== Mus musculus Aamdc (Mth938 domain-containing protein) [Q8R0P4] ==

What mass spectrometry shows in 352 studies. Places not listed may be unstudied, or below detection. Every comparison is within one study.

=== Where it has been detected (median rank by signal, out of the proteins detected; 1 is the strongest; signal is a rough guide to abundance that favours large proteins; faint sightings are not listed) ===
  extensor digitorum longus muscle  rank 400 of 3400 (2 studies, 270 to 530)
  muscle-tendon junction  rank 400 of 3400 (1 study)
  gastrocnemius muscle  rank 440 of 3400 (5 studies, 230 to 740)
  cerebrospinal fluid  rank 300 of 1100 (7 studies, 250 to 460)
  flexor digitorum brevis muscle  rank 380 of 1700 (1 study)
  skeletal muscle  rank 580 of 3200 (17 studies, middle half 330 to 750)
  rectus femoris muscle  rank 560 of 2700 (1 study)
  muscle  rank 700 of 3500 (1 study)
  cortex  rank 1000 of 6700 (1 study)
  intestine  rank 1000 of 6000 (4 studies, 760 to 1600)
  peripheral nerve  rank 780 of 2900 (1 study)
  quadriceps muscle  rank 810 of 3100 (3 studies, 620 to 1100)
  round spermatids  rank 1200 of 6100 (2 studies, 620 to 1800)
  midbrain  rank 1100 of 5100 (1 study)
  soleus muscle  rank 920 of 3500 (8 studies, middle half 520 to 990)
  tendon  rank 990 of 3600 (1 study)
  sciatic nerve  rank 1300 of 6400 (5 studies, 750 to 2600)
  left ventricle  rank 1200 of 4700 (6 studies, 580 to 1500)
  small intestine  rank 1300 of 6000 (2 studies, 1200 to 1500)
  testis  rank 1400 of 5900 (7 studies, 590 to 2900)
  right ventricle  rank 1300 of 4800 (4 studies, 680 to 1400)
  lens fiber cells  rank 940 of 2300 (1 study)
  large intestine  rank 1700 of 7300 (1 study)
  diaphragm  rank 1600 of 6100 (1 study)
  astrocytes  rank 1600 of 6200 (1 study)
  neural retina  rank 1700 of 6200 (2 studies)
  gonadal adipose tissue  rank 1700 of 6400 (1 study)
  blood plasma  rank 820 of 1400 (2 studies, 120 to 1500)
  heart  rank 1400 of 4000 (28 studies, middle half 1100 to 2000)
  forepaw  rank 940 of 1800 (1 study)
  jejunum  rank 1700 of 5400 (3 studies, 560 to 2000)
  intestinal crypts  rank 1500 of 4100 (1 study)
  heart left ventricle  rank 1600 of 4600 (2 studies, 1200 to 2000)
  retina  rank 1600 of 4500 (9 studies, middle half 1500 to 2000)
  tibialis anterior muscle  rank 1200 of 2500 (2 studies)
  spinal cord  rank 1400 of 3300 (3 studies, 1400 to 1700)
  cortical neurons  rank 2000 of 6500 (4 studies, 1500 to 5300)
  ovary  rank 2100 of 6900 (2 studies, 1500 to 2700)
  heart infarct border zone  rank 1400 of 2900 (1 study)
  peritoneal mast cells  rank 1800 of 4700 (1 study)
  cerebellum  rank 2000 of 6000 (7 studies, 1200 to 3900)
  glomerulus  rank 2100 of 6300 (3 studies, 2100 to 5300)
  thymus  rank 2400 of 7900 (2 studies, 2200 to 2600)
  subcutaneous white adipose tissue  rank 2100 of 6100 (3 studies, 1700 to 2600)
  brown adipose tissue  rank 2000 of 5300 (6 studies, 1300 to 4300)
  cardiomyocytes  rank 2100 of 5800 (2 studies, 1100 to 3100)
  adipose tissue  rank 2300 of 6500 (1 study)
  kidney tubules  rank 2300 of 6100 (2 studies, 1900 to 2600)
  E0771 cells  rank 2300 of 6000 (1 study)
  left atrium  rank 2100 of 5300 (2 studies, 1700 to 2600)
  sperm  rank 1900 of 4200 (3 studies, 1400 to 2000)
  cecum  rank 1900 of 4200 (1 study)
  aorta  rank 1800 of 3400 (2 studies, 1300 to 2200)
  right atrium  rank 2300 of 5500 (2 studies, 1700 to 2800)
  colon  rank 2500 of 6100 (6 studies, 1700 to 4300)
  thalamus  rank 3000 of 8800 (1 study)
  ventral tegmental area  rank 1800 of 3200 (1 study)
  spermatocytes  rank 2700 of 7000 (1 study)
  glomeruli  rank 3200 of 9700 (1 study)
  forebrain  rank 2800 of 7600 (1 study)
  hypothalamus  rank 2500 of 6200 (6 studies, 1200 to 3300)
  bone marrow  rank 2800 of 7600 (2 studies, 2600 to 3100)
  skin fibroblasts  rank 2400 of 5400 (1 study)
  cultured hippocampal neurons  rank 2200 of 4400 (1 study)
  kidney  rank 2500 of 5900 (15 studies, middle half 2300 to 3000)
  hippocampus  rank 2400 of 5100 (26 studies, middle half 1700 to 2900)
  primary myoblasts  rank 2500 of 6000 (1 study)
  C2C12 myotubes  rank 2300 of 4700 (2 studies, 1100 to 3400)
  epididymal white adipose tissue  rank 2400 of 4800 (3 studies, 2300 to 2500)
  dorsal root ganglion  rank 3100 of 7900 (3 studies, 2200 to 4300)
  CD4+ T cells  rank 3000 of 7100 (6 studies, 2600 to 3400)
  liver sinusoidal endothelial cells  rank 2900 of 6500 (1 study)
  brain  rank 2800 of 6000 (23 studies, middle half 2300 to 3500)
  prefrontal cortex  rank 2800 of 5600 (4 studies, 2300 to 3700)
  corpus callosum  rank 2700 of 5100 (2 studies, 2600 to 2700)
  calvarial osteoblasts  rank 2600 of 4800 (1 study)
  spleen T cells  rank 2200 of 3300 (1 study)
  sublingual gland  rank 2300 of 3900 (1 study)
  spinal cord neural stem cells  rank 2800 of 5400 (1 study)
  cerebral cortex  rank 3100 of 6500 (10 studies, middle half 2900 to 3400)
  thoracic aorta  rank 3400 of 7900 (1 study)
  preMegE bone marrow progenitors  rank 2500 of 4200 (1 study)
  circle of Willis  rank 2500 of 4000 (1 study)
  peritoneal exudate cells  rank 2700 of 4700 (1 study)
  stomach  rank 3400 of 7700 (3 studies, 2500 to 4200)
  visceral adipose tissue  rank 3100 of 6300 (2 studies, 1900 to 4300)
  pancreas  rank 3400 of 7400 (2 studies, 3100 to 3700)
  submandibular gland  rank 2400 of 3900 (1 study)
  striatum  rank 3000 of 5700 (7 studies, 540 to 4100)
  spinal cord stem cell cultures  rank 2800 of 4900 (1 study)
  neural stem cells  rank 2500 of 4000 (1 study)
  spleen  rank 3500 of 7800 (6 studies, 2200 to 5000)
  small intestine epithelium  rank 2600 of 4200 (2 studies, 1900 to 3300)
  lung  rank 3400 of 7000 (9 studies, middle half 3100 to 3700)
  lung adenocarcinoma cells  rank 3100 of 5500 (1 study)
  cortical astrocytes  rank 3400 of 6500 (1 study)
  kidney glomerulus  rank 3900 of 8800 (1 study)
  subcutaneous adipose tissue  rank 3300 of 6200 (2 studies, 2200 to 4400)
  bone marrow-derived macrophages  rank 3600 of 7200 (2 studies, 3500 to 3600)
  microglia  rank 3400 of 6300 (5 studies, 2300 to 3900)
  liver  rank 3300 of 5900 (36 studies, middle half 2800 to 3800)
  peritoneal macrophages  rank 3600 of 6800 (1 study)
  CD8+ T cells  rank 3600 of 6800 (4 studies, 2600 to 4300)
  splenic red pulp macrophages  rank 3600 of 6400 (1 study)
  pancreatic epithelial cells  rank 3400 of 5400 (1 study)
  B cells  rank 3600 of 6000 (1 study)
  brain endothelial cells  rank 3300 of 5200 (2 studies, 1800 to 4900)
  lung fibroblasts  rank 3900 of 7100 (1 study)
  activated splenocytes  rank 3300 of 5000 (1 study)
  lung tumor  rank 3500 of 5500 (1 study)
  B16 cells  rank 3500 of 5600 (1 study)
  T cells  rank 4100 of 7400 (1 study)
  pancreatic islets  rank 3600 of 5500 (1 study)
  embryonic fibroblasts  rank 4400 of 8200 (5 studies, 3100 to 4900)
  colon epithelial cells  rank 4100 of 7300 (2 studies, 3700 to 4600)
  ileum  rank 3900 of 6100 (1 study)
  spermatogonia  rank 4200 of 7300 (1 study)
  neuroblastoma tumor  rank 4500 of 8200 (2 studies, 3500 to 5600)
  proximal colon  rank 3900 of 5900 (1 study)
  mast cells  rank 4100 of 6600 (1 study)
  cardiac outflow tract  rank 4100 of 6200 (1 study)
  blood progenitor cells  rank 4900 of 8300 (1 study)
  distal colon  rank 4200 of 6000 (1 study)
  cultured microglia  rank 4500 of 7000 (1 study)
  embryonic stem cells  rank 4600 of 7200 (3 studies, 3900 to 4900)
  intestinal epithelial cells  rank 4800 of 7300 (1 study)
  bone marrow inflammatory monocytes  rank 4600 of 6700 (1 study)
  podocytes  rank 5000 of 7400 (1 study)
  pancreatic cancer cells  rank 4900 of 7100 (1 study)
  pluripotent stem cells  rank 4900 of 7000 (1 study)
  hepatoma cells  rank 5500 of 8600 (1 study)
  spinal cord macrophages  rank 5800 of 8400 (1 study)

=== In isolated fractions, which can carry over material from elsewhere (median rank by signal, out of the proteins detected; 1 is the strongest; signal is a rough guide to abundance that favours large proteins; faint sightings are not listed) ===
  gastrocnemius muscle, soluble fraction  rank 580 of 4300 (1 study)
  skeletal muscle, soluble fraction  rank 550 of 3100 (1 study)
  hippocampus, cytosol  rank 1700 of 7800 (1 study)
  brain microvessels, microvascular fragments  rank 2100 of 9100 (1 study)
  cerebral cortex, cytosol  rank 2400 of 8200 (1 study)
  embryonic stem cells, chromatin  rank 2400 of 7900 (1 study)

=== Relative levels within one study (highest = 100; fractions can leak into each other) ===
  microglia 100, cultured microglia 14, BV-2 cells 4
  brain 100, kidney 66, liver 43
  skeletal muscle 100, heart 45, small intestine 16, kidney 14, down to spleen 4
  sciatic nerve 100, dorsal spinal cord 68, dorsal root ganglion 29, paw skin 11

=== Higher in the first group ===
  trametinib plus nintedanib (3 days) vs untreated [secreted proteins in concentrated culture supernatant of mouse 9091 pancreatic cancer cells]: 2.5-fold (n=3)
  trametinib plus nintedanib (7 days) vs untreated [secreted proteins in concentrated culture supernatant of mouse 9091 pancreatic cancer cells]: 2.8-fold (n=3)
  L-carnitine vs none, both under mTOR inhibitor for 2 days [single pre-implantation mouse embryos]: 2.5-fold (n=5)
  4 weeks vs 1 week of age [brain of C57BL/6J mice]: 1.6-fold (n=9)
  Zbed6 knockout vs wild type [C2C12 mouse myoblast cells]: 1.8-fold
  50 nM rapamycin (40 h) vs DMSO in Ctu1 knockout cells [mouse EPP2 pancreatic cancer cells with doxycycline-induced Cas9]: 1.8-fold (n=5)
  50 nM rapamycin (40 h) vs DMSO in Elp3 knockout cells [mouse EPP2 pancreatic cancer cells with doxycycline-induced Cas9]: 1.7-fold (n=5)
  high-fat diet-induced obesity vs chow-fed control [inguinal white adipose tissue of adult male C57BL/6J mice]: 2.2-fold (n=5)
  differentiated enterocyte-like state (Wnt inhibition with IWP-2) vs crypt-like state (Wnt stimulation with CHIR99021) [mini-gut organoids grown from mouse Lgr5+ intestinal stem cells in Matrigel]: 3.9-fold (n=3)
  differentiated (Wnt inhibition, IWP-2) vs crypt-like (Wnt stimulation, CHIR99021) [mini-gut organoids grown in Matrigel from mouse Lgr5+ intestinal stem cells]: 3.8-fold (n=3)
  Ndufs4 knockout vs non-targeting control [allograft tumors of mouse melanoma cells grown in C57BL/6 mice]: 1.4-fold (n=4)
  tirapazamine-resistant subline (kept in 5 µM tirapazamine) vs parental line [mouse MH22a hepatoma cells]: 1.4-fold (n=3)
  14-week-old vs 4-week-old females [sciatic nerve of C57BL/6J mice]: 2-fold (n=3)
  proximal tubule megalin deletion vs Cre-negative control, before cardiac arrest and CPR [24 h urine collections from adult LRP2(fl/fl);apoE-Cre mice]: 4.6-fold (n=2)

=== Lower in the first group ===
  LPS + IL-4 stimulation vs naive [primary B cells from mouse lymph nodes, activated in culture]: 1.8-fold (n=3)
  activated vs naive [primary B cells from mouse lymph nodes]: 1.8-fold (n=3)
  LPS and IL-4 (24 h) vs naive [CD19+ B cells sorted from lymph nodes of adult C57BL/6 mice]: 1.9-fold (n=3)
  anti-CD40 + IL-4 (40 h) vs naive [B cells purified from lymph nodes of adult C57BL/6 mice]: 1.9-fold (n=3)
  anti-IgM (40 h) vs naive [B cells purified from lymph nodes of adult C57BL/6 mice]: 1.9-fold (n=3)
  anti-IgM + anti-CD40 (40 h) vs naive [B cells purified from lymph nodes of adult C57BL/6 mice]: 2.2-fold (n=3)
  anti-IgM + anti-CD40 + IL-4 (40 h) vs naive [B cells purified from lymph nodes of adult C57BL/6 mice]: 2.8-fold (n=3)
  anti-IgM + IL-4 (40 h) vs naive [B cells purified from lymph nodes of adult C57BL/6 mice]: 2.6-fold (n=3)
  methyl beta-cyclodextrin (6 h) vs vehicle [membrane fraction of bone marrow cells from INR leukemic mice cultured ex vivo]: 1.7-fold (n=3)
  Emc3 knockout vs floxed control [brown adipose tissue of mice]: 1.6-fold (n=3)
  CD3/CD28 activation for 24 h vs non-stimulated, empty vector [primary CD4+ T cells from mice transduced with an empty vector]: 2.6-fold (n=4)
  CD3/CD28 activation for 48 h vs non-stimulated, empty vector [primary CD4+ T cells from mice transduced with an empty vector]: 4.4-fold (n=4)
  CD3/CD28 stimulation for 48 h vs not stimulated, Foxk1 knockout [CD8+ T cells from wild-type mice]: 2.8-fold (n=4)
  Usp30 knockout vs wild type, both restimulated with anti-CD3 for 4.5 h plus cycloheximide [in vitro activated cytotoxic T lymphocytes from mouse, maintained in IL-2]: 1.5-fold (n=4)
  48 h of epiblast-like cell induction vs untreated [mouse embryonic stem cells (E14TG2a) differentiated towards epiblast-like cells]: 3.2-fold (n=4)
  RDEB vs wild type, 10 weeks old [forepaws of mice]: 5.9-fold (n=3)
  COX10 knockout vs wild type [gastrocnemius muscle of adult male mice]: 2.7-fold (n=3)
  Ssbp1 knockout vs control [ultrapure mitochondria isolated from hearts of 17-week-old mice]: 1.5-fold (n=5)
  cardiac-specific Cox10 knockout vs wild type [heart of young mice]: 2-fold (n=5)
  Rbm20-R636Q homozygous (DCM) vs wild type, both given PBS [hearts of mice]: 1.5-fold (n=4)
  LPS (24 h) vs untreated, in Kdm5b knockout cells [immortalized adult-derived mouse microglial (IMG) cells]: 1.6-fold (n=3)
  Pam3CSK4 priming then transfected Kdo2-lipid A vs untreated [immortalized bone-marrow-derived macrophages from mice]: quantified only in Untreated (n=3)
  Pam3CSK4 priming then transfected lipid IVa vs untreated [immortalized bone-marrow-derived macrophages from mice]: quantified only in Untreated (n=3)
  low arginine vs normal arginine medium, both with GCN2iB [mouse MBEC4 brain microvascular endothelial cells]: 1.7-fold (n=3)
  postnatal day 5 vs day 2 [oocytes isolated from mouse ovaries]: quantified only in P2 (n=6)
  24 h 2D culture of primary hepatocytes vs whole liver [primary hepatocytes isolated from liver of adult male C57BL/6NTac mice and 2D-cultured vs liver of adult male C57BL/6NTac mice]: 7.9-fold (n=8)
  Pkp2 conditional knockout vs control [right ventricle of mice]: 1.4-fold (n=5)
  high-fat diet vs control diet [visceral white adipose tissue of adult male C57BL/6 mice]: 2.1-fold (n=6)
  high-fat diet in low responders vs control diet [visceral white adipose tissue of adult male C57BL/6 mice]: 1.5-fold (n=6)

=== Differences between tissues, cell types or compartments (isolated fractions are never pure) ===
  distal vs proximal colon epithelium [Mus musculus]: 1.9-fold lower (n=4)
  dorsal spinal cord vs dorsal root ganglia [Mus musculus]: 2.4-fold higher (n=6)
  kidney vs brain [Mus musculus]: 1.5-fold lower (n=2)
  liver vs brain [Mus musculus]: 2.3-fold lower (n=2)
  sorted mast cells vs total peritoneal exudate cells [Mus musculus]: 2.8-fold higher (n=6)
  preCFU-E vs preMegE, both wild type [Mus musculus]: 1.7-fold lower (n=3)
  tendon vs central muscle [soleus muscle of mice, dissected into parts]: 4-fold lower (n=4)